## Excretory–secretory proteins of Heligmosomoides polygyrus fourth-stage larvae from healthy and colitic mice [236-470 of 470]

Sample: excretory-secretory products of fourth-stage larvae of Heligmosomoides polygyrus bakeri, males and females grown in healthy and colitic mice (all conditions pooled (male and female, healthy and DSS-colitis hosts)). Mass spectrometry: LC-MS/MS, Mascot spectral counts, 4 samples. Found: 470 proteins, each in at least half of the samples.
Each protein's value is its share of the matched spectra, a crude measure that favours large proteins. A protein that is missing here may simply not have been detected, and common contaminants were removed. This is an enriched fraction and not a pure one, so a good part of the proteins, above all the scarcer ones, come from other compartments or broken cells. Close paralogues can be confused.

| Symbol | Protein id | Protein name | Share (%) | Seen in |
| --- | --- | --- | --- | --- |
| HPBE_LOCUS15463 | A0A3P8E311 | Uncharacterized protein | 0.074 | 4/4 |
| HPBE_LOCUS14920 | A0A183G177 | Kunitz/Bovine pancreatic trypsin inhibitor domain protein | 0.072 | 4/4 |
| HPBE_LOCUS24748 | A0A183GPX9 | Transcription factor BTF3 | 0.072 | 4/4 |
| HPBE_LOCUS26153 | A0A183GTY4 | Tubulin alpha chain | 0.072 | 4/4 |
| HPBE_LOCUS14259 | A0A183FZQ5 | Cystatin domain-containing protein | 0.071 | 3/4 |
| HPBE_LOCUS22501 | A0A3P8DGB2 | BPTI/Kunitz inhibitor domain-containing protein | 0.068 | 4/4 |
| HPBE_LOCUS5590 | A0A3P7XHG9 | Senescence domain-containing protein | 0.067 | 3/4 |
| HPBE_LOCUS23573 | A0A3P8E5G1 | eEF-1B gamma | 0.067 | 3/4 |
| HPBE_LOCUS16338 | A0A183G4B0 | phosphoglycerate mutase (2,3-diphosphoglycerate-independent) | 0.066 | 4/4 |
| HPBE_LOCUS3451 | A0A183FBA8 | SERPIN domain-containing protein | 0.066 | 4/4 |
| HPBE_LOCUS15079 | A0A183G1K0 | EF-hand domain-containing protein | 0.066 | 4/4 |
| HPBE_LOCUS53 | A0A3P7WLY7 | Peptidase family M13 | 0.066 | 3/4 |
| HPBE_LOCUS6824 | A0A183FIR9 | Col_cuticle_N domain-containing protein | 0.066 | 4/4 |
| HPBE_LOCUS912 | A0A183F419 | Homogentisate 1,2-dioxygenase | 0.066 | 4/4 |
| HPBE_LOCUS18535 | A0A183G9C4 | EGF-like domain-containing protein | 0.066 | 4/4 |
| HPBE_LOCUS12192 | A0A183FV87 | Kringle domain-containing protein | 0.066 | 4/4 |
| HPBE_LOCUS9388 | A0A3P7YT43 | cystathionine beta-synthase | 0.064 | 3/4 |
| HPBE_LOCUS6954 | A0A3P7YZC4 | CSD domain-containing protein | 0.063 | 4/4 |
| HPBE_LOCUS7352 | A0A183FJW3 | 10 kDa heat shock protein, mitochondrial | 0.063 | 4/4 |
| HPBE_LOCUS5814 | A0A183FGL7 | DUF148 domain-containing protein | 0.063 | 3/4 |
| HPBE_LOCUS10356 | A0A183FRB2 | BPTI/Kunitz inhibitor domain-containing protein | 0.063 | 4/4 |
| HPBE_LOCUS18206 | A0A3P8A9V8 | Uncharacterized protein | 0.062 | 3/4 |
| HPBE_LOCUS18140 | A0A183G8F2 | Peptidase A1 domain-containing protein | 0.062 | 3/4 |
| HPBE_LOCUS26608 | A0A183GV89 | Sushi domain-containing protein | 0.06 | 3/4 |
| HPBE_LOCUS23107 | A0A3P8DRS4 | GH26 domain-containing protein | 0.059 | 4/4 |
| HPBE_LOCUS25319 | A0A183GRK2 | Secreted protein | 0.058 | 4/4 |
| HPBE_LOCUS20885 | A0A183GEU8 | Thioredoxin domain-containing protein | 0.058 | 4/4 |
| HPBE_LOCUS6494 | A0A183FI25 | Basement membrane proteoglycan | 0.058 | 3/4 |
| HPBE_LOCUS6337 | A0A183FHQ9 | ATPase inhibitor, mitochondrial | 0.058 | 3/4 |
| HPBE_LOCUS21889 | A0A183GH66 | Cathepsin L-like | 0.057 | 4/4 |
| HPBE_LOCUS12266 | A0A183FVD7 | Plasmid stabilization protein | 0.057 | 3/4 |
| HPBE_LOCUS10566 | A0A183FRS8 | Spectrin alpha chain | 0.057 | 4/4 |
| HPBE_LOCUS15848 | A0A183G385 | Immunoglobulin I-set domain protein | 0.056 | 4/4 |
| HPBE_LOCUS8672 | A0A3P8BLC5 | Follistatin-like domain-containing protein | 0.056 | 4/4 |
| HPBE_LOCUS15558 | A0A3P8BDV2 | Zgc:101858 | 0.056 | 4/4 |
| HPBE_LOCUS16805 | A0A183G5C8 | Large ribosomal subunit protein P1 | 0.056 | 4/4 |
| HPBE_LOCUS1529 | A0A183F5T6 | PGM_PMM_III domain-containing protein | 0.054 | 4/4 |
| HPBE_LOCUS849 | A0A183F3V6 | Cytochrome b5 | 0.054 | 4/4 |
| HPBE_LOCUS16283 | A0A3P8EE50 | ALMS_motif domain-containing protein | 0.053 | 4/4 |
| HPBE_LOCUS21471 | A0A183GG91 | Puromycin-sensitive aminopeptidase | 0.053 | 4/4 |
| HPBE_LOCUS13874 | A0A183FYV8 | Tubulin-specific chaperone A | 0.053 | 4/4 |
| HPBE_LOCUS19492 | A0A183GBK8 | Transthyretin-like family protein | 0.053 | 3/4 |
| HPBE_LOCUS17206 | A0A183G694 | Sushi domain-containing protein | 0.053 | 3/4 |
| HPBE_LOCUS4418 | A0A183FDQ7 | Secreted protein | 0.053 | 4/4 |
| HPBE_LOCUS18984 | A0A183GAE5 | SCP domain-containing protein | 0.053 | 4/4 |
| HPBE_LOCUS20256 | A0A3P8F4J5 | HTH_48 domain-containing protein | 0.053 | 4/4 |
| HPBE_LOCUS4420 | A0A183FDQ9 | Sushi domain-containing protein | 0.05 | 4/4 |
| HPBE_LOCUS675 | A0A183F3D2 | HintN domain-containing protein | 0.049 | 4/4 |
| HPBE_LOCUS18300 | A0A3P8AKK5 | Peptidase C1A papain C-terminal domain-containing protein | 0.049 | 4/4 |
| HPBE_LOCUS10098 | A0A3P7ZI28 | EGF-like domain-containing protein | 0.049 | 4/4 |
| HPBE_LOCUS5599 | A0A3P7XHK6 | proline--tRNA ligase | 0.049 | 3/4 |
| HPBE_LOCUS22738 | A0A3P8C2S0 | HIT domain-containing protein | 0.049 | 3/4 |
| HPBE_LOCUS22514 | A0A183GIP3 | Spherulation-specific family 4 | 0.049 | 4/4 |
| HPBE_LOCUS21579 | A0A183GGI3 | Aha1_N domain-containing protein | 0.049 | 4/4 |
| HPBE_LOCUS10229 | A0A3P7Y8R0 | Hyaluronan/mRNA-binding protein domain-containing protein | 0.048 | 4/4 |
| HPBE_LOCUS15125 | A0A3P7ZN57 | deoxyribose-phosphate aldolase | 0.048 | 3/4 |
| HPBE_LOCUS1025 | A0A183F4D2 | Sushi domain-containing protein | 0.048 | 4/4 |
| HPBE_LOCUS5823 | A0A183FGM4 | Rep_fac-A_C domain-containing protein | 0.047 | 3/4 |
| HPBE_LOCUS2433 | A0A3P7X731 | peptidylprolyl isomerase | 0.045 | 3/4 |
| HPBE_LOCUS21784 | A0A3P8D9G3 | Aspartyl aminopeptidase | 0.045 | 3/4 |
| HPBE_LOCUS12292 | A0A183FVF8 | Endoribonuclease | 0.044 | 4/4 |
| HPBE_LOCUS18454 | A0A3P8ER50 | Thioredoxin domain-containing protein | 0.044 | 4/4 |
| HPBE_LOCUS13051 | A0A183FX21 | Aldo_ket_red domain-containing protein | 0.044 | 3/4 |
| HPBE_LOCUS23161 | A0A183GKE2 | Histone H2A | 0.043 | 2/4 |
| HPBE_LOCUS6544 | A0A183FI63 | RRM domain-containing protein | 0.041 | 4/4 |
| HPBE_LOCUS11959 | A0A3P8CQR4 | Transthyretin-like family protein | 0.041 | 3/4 |
| HPBE_LOCUS10409 | A0A183FRF5 | Secreted protein | 0.041 | 3/4 |
| HPBE_LOCUS4367 | A0A183FDM9 | Transthyretin-like family protein | 0.04 | 2/4 |
| HPBE_LOCUS9806 | A0A183FQ32 | Transaldolase | 0.04 | 4/4 |
| HPBE_LOCUS354 | A0A183F2J2 | Calponin-homology (CH) domain-containing protein | 0.04 | 4/4 |
| HPBE_LOCUS6112 | A0A183FH93 | SERPIN domain-containing protein | 0.04 | 3/4 |
| HPBE_LOCUS13996 | A0A183FZ52 | Beta-glucuronidase | 0.04 | 4/4 |
| HPBE_LOCUS20808 | A0A183GEN8 | SCP domain-containing protein | 0.04 | 4/4 |
| HPBE_LOCUS577 | A0A3P7TFY4 | SCP domain-containing protein | 0.04 | 3/4 |
| HPBE_LOCUS4656 | A0A3P7WLV8 | glutathione transferase | 0.04 | 4/4 |
| HPBE_LOCUS26394 | A0A183GUM5 | AP_endonuc_2 domain-containing protein | 0.04 | 4/4 |
| HPBE_LOCUS19317 | A0A183GB67 | ML domain-containing protein | 0.04 | 3/4 |
| HPBE_LOCUS26709 | A0A183GVJ1 | Large ribosomal subunit protein P2 | 0.04 | 3/4 |
| HPBE_LOCUS6627 | A0A3P7Y888 | Alanine--tRNA ligase | 0.04 | 4/4 |
| HPBE_LOCUS21606 | A0A3P8CZD7 | EH domain-containing protein 1-like | 0.039 | 3/4 |
| HPBE_LOCUS20763 | A0A3P8B6D8 | Stress-induced-phosphoprotein 1 | 0.038 | 3/4 |
| HPBE_LOCUS21695 | A0A183GGR8 | Thioredoxin domain-containing protein | 0.036 | 3/4 |
| HPBE_LOCUS22109 | A0A183GHQ5 | GLOBIN domain-containing protein | 0.036 | 2/4 |
| HPBE_LOCUS14427 | A0A3P8ARW1 | Actin | 0.036 | 2/4 |
| HPBE_LOCUS12680 | A0A3P8DA75 | Dynein light chain | 0.035 | 4/4 |
| HPBE_LOCUS19695 | A0A3P8C4N6 | Kunitz/Bovine pancreatic trypsin inhibitor domain protein | 0.035 | 3/4 |
| HPBE_LOCUS6033 | A0A3P7X186 | Activin_recp domain-containing protein | 0.035 | 3/4 |
| HPBE_LOCUS188 | A0A183F262 | Neogenin_C domain-containing protein | 0.035 | 3/4 |
| HPBE_LOCUS12070 | A0A3P8D3A9 | Uncharacterized protein | 0.035 | 3/4 |
| HPBE_LOCUS8156 | A0A3P7ZBS5 | hydroxyacylglutathione hydrolase | 0.035 | 3/4 |
| HPBE_LOCUS18672 | A0A183G9P4 | Sulfurtransferase | 0.035 | 3/4 |
| HPBE_LOCUS10395 | A0A183FRE4 | Cystatin domain-containing protein | 0.035 | 3/4 |
| HPBE_LOCUS15379 | A0A183G281 | SHSP domain-containing protein | 0.035 | 3/4 |
| HPBE_LOCUS19893 | A0A183GCJ4 | PAN domain protein | 0.034 | 3/4 |
| HPBE_LOCUS10550 | A0A3P7YDJ0 | 10-formyltetrahydrofolate dehydrogenase | 0.034 | 3/4 |
| HPBE_LOCUS22398 | A0A3P8BXD4 | Chaperone protein DnaK | 0.033 | 3/4 |
| HPBE_LOCUS19742 | A0A3P8CDK5 | Kunitz/Bovine pancreatic trypsin inhibitor domain protein | 0.033 | 3/4 |
| HPBE_LOCUS11924 | A0A3P7YPR1 | Apyrase | 0.031 | 3/4 |
| HPBE_LOCUS24314 | A0A183GNP5 | Proteasome subunit alpha type | 0.031 | 3/4 |
| HPBE_LOCUS27329 | A0A183GXB0 | DUF148 domain-containing protein | 0.031 | 3/4 |
| HPBE_LOCUS8472 | A0A183FM79 | PGM_PMM_I domain-containing protein | 0.031 | 3/4 |
| HPBE_LOCUS21153 | A0A3P8CQM1 | Catalase | 0.031 | 4/4 |
| HPBE_LOCUS7929 | A0A183FL41 | Sushi domain-containing protein | 0.031 | 3/4 |
| HPBE_LOCUS6979 | A0A3P7XAC0 | EF-hand domain-containing protein | 0.031 | 3/4 |
| HPBE_LOCUS947 | A0A183F454 | Large ribosomal subunit protein P2 | 0.031 | 3/4 |
| HPBE_LOCUS25638 | A0A183GSH0 | Secreted protein | 0.031 | 3/4 |
| HPBE_LOCUS9583 | A0A3P8BYY6 | Lysozyme | 0.031 | 3/4 |
| HPBE_LOCUS18174 | A0A183G8H7 | Peptidase A1 domain-containing protein | 0.031 | 3/4 |
| HPBE_LOCUS11765 | A0A183FUB7 | SCP domain-containing protein | 0.031 | 3/4 |
| HPBE_LOCUS13691 | A0A183FYG9 | Macrophage migration inhibitory factor | 0.029 | 2/4 |
| HPBE_LOCUS14027 | A0A3P8B1I1 | Alpha-mann_mid domain-containing protein | 0.028 | 4/4 |
| HPBE_LOCUS11161 | A0A3P7YI24 | Peptidylglycine monooxygenase | 0.027 | 3/4 |
| HPBE_LOCUS362 | A0A183F2J9 | Superoxide dismutase | 0.027 | 3/4 |
| HPBE_LOCUS7995 | A0A183FL87 | KH domain-containing protein | 0.027 | 3/4 |
| HPBE_LOCUS46 | A0A3P7U1D7 | ADAMTS/ADAMTS-like Spacer 1 domain-containing protein | 0.027 | 2/4 |
| HPBE_LOCUS25469 | A0A183GS00 | Zinc metalloproteinase | 0.027 | 2/4 |
| HPBE_LOCUS11246 | A0A3P8AAT2 | ATP synthase subunit beta | 0.027 | 2/4 |
| HPBE_LOCUS11475 | A0A3P8CKQ9 | TPD52 like 1 | 0.027 | 2/4 |
| HPBE_LOCUS14315 | A0A183FZU8 | DOMON domain-containing protein | 0.026 | 3/4 |
| HPBE_LOCUS12778 | A0A3P7Z0W7 | Gal_mutarotas_2 domain-containing protein | 0.026 | 4/4 |
| HPBE_LOCUS9038 | A0A183FNG4 | E2 ubiquitin-conjugating enzyme | 0.026 | 3/4 |
| HPBE_LOCUS6371 | A0A3P7XRG7 | EF-hand domain-containing protein | 0.026 | 3/4 |
| HPBE_LOCUS8497 | A0A3P7ZFG4 | Protein-L-isoaspartate(D-aspartate) O-methyltransferase | 0.026 | 4/4 |
| HPBE_LOCUS9847 | A0A183FQ65 | SCP domain-containing protein | 0.026 | 4/4 |
| HPBE_LOCUS598 | A0A183F358 | peptidylprolyl isomerase | 0.026 | 4/4 |
| HPBE_LOCUS20283 | A0A3P8CKV2 | Globin domain-containing protein | 0.026 | 4/4 |
| HPBE_LOCUS10108 | A0A3P8C6A3 | Chloride intracellular channel exc-4 | 0.026 | 4/4 |
| HPBE_LOCUS25471 | A0A183GS02 | PUM-HD domain-containing protein | 0.026 | 4/4 |
| HPBE_LOCUS14639 | A0A183G0L0 | Thioredoxin | 0.026 | 3/4 |
| HPBE_LOCUS15898 | A0A3P8DVV3 | Selenide, water dikinase | 0.026 | 3/4 |
| HPBE_LOCUS22642 | A0A3P8DIZ5 | BPTI/Kunitz inhibitor domain-containing protein | 0.026 | 2/4 |
| HPBE_LOCUS22583 | A0A183GIV5 | DOMON domain-containing protein | 0.026 | 2/4 |
| HPBE_LOCUS2855 | A0A183F9L2 | adenosine deaminase | 0.023 | 3/4 |
| HPBE_LOCUS11560 | A0A183FTW3 | Aldo_ket_red domain-containing protein | 0.022 | 3/4 |
| HPBE_LOCUS17049 | A0A3P8A9P7 | SCP domain-containing protein | 0.022 | 3/4 |
| HPBE_LOCUS27080 | A0A183GWL0 | Saposin B-type domain-containing protein | 0.022 | 3/4 |
| HPBE_LOCUS14545 | A0A183G0D1 | Transthyretin-like family protein | 0.022 | 3/4 |
| HPBE_LOCUS2083 | A0A183F7E1 | Uncharacterized protein | 0.022 | 3/4 |
| HPBE_LOCUS8047 | A0A3P7XKU3 | Fibronectin type-III domain-containing protein | 0.022 | 3/4 |
| HPBE_LOCUS6836 | A0A3P7XXH6 | Zinc metalloproteinase | 0.022 | 3/4 |
| HPBE_LOCUS12333 | A0A3P8CUZ9 | Ubiquitin carboxyl-terminal hydrolase | 0.022 | 3/4 |
| HPBE_LOCUS13054 | A0A3P8AD34 | Uncharacterized protein | 0.022 | 3/4 |
| HPBE_LOCUS19694 | A0A183GC29 | DUF148 domain-containing protein | 0.022 | 3/4 |
| HPBE_LOCUS18978 | A0A3P8BWG8 | Aspartate aminotransferase | 0.022 | 3/4 |
| HPBE_LOCUS13059 | A0A3P8AFN7 | Aldo_ket_red domain-containing protein | 0.022 | 3/4 |
| HPBE_LOCUS6520 | A0A183FI47 | Myosin-2 essential light chain | 0.022 | 3/4 |
| HPBE_LOCUS10208 | A0A183FQZ8 | thioredoxin-dependent peroxiredoxin | 0.022 | 3/4 |
| HPBE_LOCUS15255 | A0A183G1Y3 | CS domain-containing protein | 0.022 | 3/4 |
| HPBE_LOCUS23247 | A0A183GKM8 | purine-nucleoside phosphorylase | 0.022 | 4/4 |
| HPBE_LOCUS25698 | A0A183GSM9 | ACT domain-containing protein | 0.022 | 4/4 |
| HPBE_LOCUS16300 | A0A3P8BJH0 | fructose-bisphosphatase | 0.022 | 2/4 |
| HPBE_LOCUS12163 | A0A183FV65 | M20_dimer domain-containing protein | 0.022 | 2/4 |
| HPBE_LOCUS12150 | A0A183FV57 | Peptidase_M13 domain-containing protein | 0.021 | 3/4 |
| HPBE_LOCUS19739 | A0A183GC65 | WD_REPEATS_REGION domain-containing protein | 0.021 | 3/4 |
| HPBE_LOCUS16067 | A0A3P8E851 | Sushi domain-containing protein | 0.021 | 3/4 |
| HPBE_LOCUS8320 | A0A3P7XN84 | Ubiquitin-like domain-containing protein | 0.021 | 3/4 |
| HPBE_LOCUS12226 | A0A3P8CTT8 | Serine protease K12H4.7 | 0.02 | 3/4 |
| HPBE_LOCUS5307 | A0A183FFJ6 | Calcium binding EGF domain protein | 0.02 | 3/4 |
| HPBE_LOCUS15030 | A0A183G1G3 | 4a-hydroxytetrahydrobiopterin dehydratase | 0.02 | 3/4 |
| HPBE_LOCUS15154 | A0A183G1Q6 | DUF148 domain-containing protein | 0.02 | 3/4 |
| HPBE_LOCUS4171 | A0A183FD85 | Presequence protease, mitochondrial | 0.02 | 3/4 |
| HPBE_LOCUS17344 | A0A183G6K9 | Calponin-homology (CH) domain-containing protein | 0.018 | 2/4 |
| HPBE_LOCUS4711 | A0A183FEC1 | TPR_REGION domain-containing protein | 0.018 | 2/4 |
| HPBE_LOCUS11043 | A0A3P7ZT38 | Phosphoenolpyruvate carboxykinase | 0.018 | 2/4 |
| HPBE_LOCUS14642 | A0A183G0L3 | CYTOSOL_AP domain-containing protein | 0.018 | 2/4 |
| HPBE_LOCUS17482 | A0A183G6X5 | SDR family oxidoreductase | 0.018 | 2/4 |
| HPBE_LOCUS16577 | A0A183G4U9 | Transthyretin-like family protein | 0.018 | 2/4 |
| HPBE_LOCUS24353 | A0A183GNT4 | PRKCSH-like domain-containing protein | 0.016 | 3/4 |
| HPBE_LOCUS16243 | A0A183G439 | Uncharacterized protein | 0.016 | 3/4 |
| HPBE_LOCUS27008 | A0A183GWD9 | PNP_UDP_1 domain-containing protein | 0.016 | 3/4 |
| HPBE_LOCUS23943 | A0A183GMM4 | Tyrosinase_Cu-bd domain-containing protein | 0.016 | 3/4 |
| HPBE_LOCUS11296 | A0A183FTC0 | Sushi domain-containing protein | 0.016 | 3/4 |
| HPBE_LOCUS7655 | A0A3P7XGY9 | Calponin-like protein OV9M | 0.016 | 3/4 |
| HPBE_LOCUS15601 | A0A3P8B1C5 | Peptidase_M13 domain-containing protein | 0.016 | 3/4 |
| HPBE_LOCUS19914 | A0A3P8C8G3 | Dihydropteridine reductase | 0.014 | 2/4 |
| HPBE_LOCUS20983 | A0A183GF33 | ML domain-containing protein | 0.014 | 2/4 |
| HPBE_LOCUS14405 | A0A183G022 | GLOBIN domain-containing protein | 0.014 | 2/4 |
| HPBE_LOCUS13670 | A0A3P8AYE2 | H(+)-transporting two-sector ATPase | 0.013 | 2/4 |
| HPBE_LOCUS9190 | A0A3P8C6C6 | DUF4773 domain-containing protein | 0.013 | 2/4 |
| HPBE_LOCUS4568 | A0A3P8AKS0 | Staphylococcal nuclease domain-containing protein 1 | 0.013 | 2/4 |
| HPBE_LOCUS20558 | A0A183GE35 | HnRNP-R, Q splicing factor family | 0.013 | 2/4 |
| HPBE_LOCUS16618 | A0A3P8BLU1 | DOMON domain-containing protein | 0.013 | 2/4 |
| HPBE_LOCUS10934 | A0A3P7Z9I3 | SCP domain-containing protein | 0.013 | 2/4 |
| HPBE_LOCUS7009 | A0A3P7X8X1 | Uncharacterized protein | 0.013 | 2/4 |
| HPBE_LOCUS21826 | A0A3P8D896 | Mesoderm development candidate 2 | 0.013 | 2/4 |
| HPBE_LOCUS12984 | A0A3P8DE39 | Apple domain-containing protein | 0.013 | 2/4 |
| HPBE_LOCUS22727 | A0A3P8DQD8 | Derlin | 0.013 | 2/4 |
| HPBE_LOCUS4672 | A0A183FE94 | Apple domain-containing protein | 0.013 | 2/4 |
| HPBE_LOCUS6361 | A0A183FHS4 | CAP_C domain-containing protein | 0.013 | 2/4 |
| HPBE_LOCUS4670 | A0A3P8AQV6 | Hyaluronidase | 0.013 | 2/4 |
| HPBE_LOCUS4530 | A0A183FDZ2 | Glutaredoxin-1 | 0.013 | 2/4 |
| HPBE_LOCUS13677 | A0A3P8AJC6 | PH domain-containing protein | 0.013 | 2/4 |
| HPBE_LOCUS9796 | A0A183FQ25 | Endonuclease/exonuclease/phosphatase family protein | 0.013 | 2/4 |
| HPBE_LOCUS9067 | A0A183FNI7 | Large ribosomal subunit protein uL11 | 0.013 | 2/4 |
| HPBE_LOCUS17159 | A0A183G656 | Lipocalin/cytosolic fatty-acid binding domain-containing protein | 0.013 | 2/4 |
| HPBE_LOCUS7408 | A0A3P7Z3S7 | vesicle-fusing ATPase | 0.013 | 2/4 |
| HPBE_LOCUS1601 | A0A183F608 | Methylmalonyl-CoA epimerase, mitochondrial | 0.013 | 2/4 |
| HPBE_LOCUS17903 | A0A183G7W1 | Death-associated protein 1 | 0.013 | 2/4 |
| HPBE_LOCUS5492 | A0A183FFX8 | Peptidase A1 domain-containing protein | 0.013 | 2/4 |
| HPBE_LOCUS4194 | A0A3P8AJQ7 | Filamin/ABP280 repeat protein | 0.009 | 2/4 |
| HPBE_LOCUS10157 | A0A3P8C6V2 | LIM zinc-binding domain-containing protein | 0.009 | 2/4 |
| HPBE_LOCUS19214 | A0A183GAY1 | SHSP domain-containing protein | 0.009 | 2/4 |
| HPBE_LOCUS12817 | A0A183FWJ5 | DUF148 domain-containing protein | 0.009 | 2/4 |
| HPBE_LOCUS7101 | A0A183FJC2 | NAD(P)-binding protein | 0.009 | 2/4 |
| HPBE_LOCUS2059 | A0A183F7B6 | Peptidase_M24 domain-containing protein | 0.009 | 2/4 |
| HPBE_LOCUS22662 | A0A3P8GT30 | Lethal protein 754 | 0.009 | 2/4 |
| HPBE_LOCUS22078 | A0A183GHN0 | Rab3 GTPase-activating protein catalytic subunit | 0.009 | 2/4 |
| HPBE_LOCUS16610 | A0A3P8EHA3 | Aldo_ket_red domain-containing protein | 0.009 | 2/4 |
| HPBE_LOCUS6365 | A0A3P8ATS3 | Cytoplasmic aconitate hydratase | 0.009 | 2/4 |
| HPBE_LOCUS12009 | A0A183FUU5 | Calcium-binding protein 39 | 0.009 | 2/4 |
| HPBE_LOCUS14999 | A0A183G1D6 | serine--tRNA ligase | 0.009 | 2/4 |
| HPBE_LOCUS17621 | A0A3P8AFG4 | TIP120 domain-containing protein | 0.009 | 2/4 |
| HPBE_LOCUS16050 | A0A3P8BHU0 | Uncharacterized protein | 0.009 | 2/4 |
| HPBE_LOCUS6872 | A0A3P7YFC0 | SH3 domain-containing protein | 0.009 | 2/4 |
| HPBE_LOCUS10945 | A0A183FSK9 | Troponin C | 0.009 | 2/4 |
| HPBE_LOCUS5587 | A0A183FG48 | UBX domain-containing protein | 0.009 | 2/4 |
| HPBE_LOCUS6440 | A0A3P8AUN4 | Tropomyosin | 0.009 | 2/4 |
| HPBE_LOCUS16826 | A0A3P8EE78 | BRO1 domain-containing protein | 0.009 | 2/4 |
| HPBE_LOCUS756 | A0A183F3L3 | Reticulocalbin-3 | 0.009 | 2/4 |
| HPBE_LOCUS6283 | A0A3P8B708 | Immunoglobulin I-set domain protein | 0.009 | 2/4 |
| HPBE_LOCUS18028 | A0A3P8A8X6 | Malate dehydrogenase | 0.009 | 2/4 |
| HPBE_LOCUS8708 | A0A3P8BY08 | Cysteine--tRNA ligase, cytoplasmic | 0.009 | 2/4 |
| HPBE_LOCUS19163 | A0A183GAT9 | Transthyretin-like family protein | 0.009 | 2/4 |
| HPBE_LOCUS19845 | A0A183GCF3 | Zinc metalloproteinase | 0.0072 | 2/4 |
| HPBE_LOCUS17593 | A0A3P8EAQ4 | SGTA_dimer domain-containing protein | 0.0072 | 2/4 |
| HPBE_LOCUS9811 | A0A183FQ35 | Bis(5'-nucleosyl)-tetraphosphatase [asymmetrical] | 0.0072 | 2/4 |
| HPBE_LOCUS15671 | A0A183G2V3 | Cystatin domain-containing protein | 0.0072 | 2/4 |
| HPBE_LOCUS17248 | A0A183G6D0 | Zinc metalloproteinase | 0.0072 | 2/4 |
| HPBE_LOCUS13574 | A0A3P8ALL3 | Laminin-like protein epi-1 | 0.0072 | 2/4 |
| HPBE_LOCUS5172 | A0A3P8AV95 | Ig-like domain-containing protein | 0.0072 | 2/4 |
| HPBE_LOCUS17382 | A0A183G6P2 | Aldo_ket_red domain-containing protein | 0.0072 | 2/4 |
| HPBE_LOCUS13355 | A0A3P8AJ48 | Thymidine diphospho-4-keto-rhamnose 3,5-epimerase | 0.0072 | 2/4 |
| HPBE_LOCUS17421 | A0A3P8AWI3 | Tubulin alpha chain | 0.0072 | 2/4 |
| HPBE_LOCUS3884 | A0A183FCJ3 | GST N-terminal domain-containing protein | 0.0072 | 2/4 |
| HPBE_LOCUS24961 | A0A183GQJ2 | Isochorismatase domain-containing protein 1 | 0.0072 | 2/4 |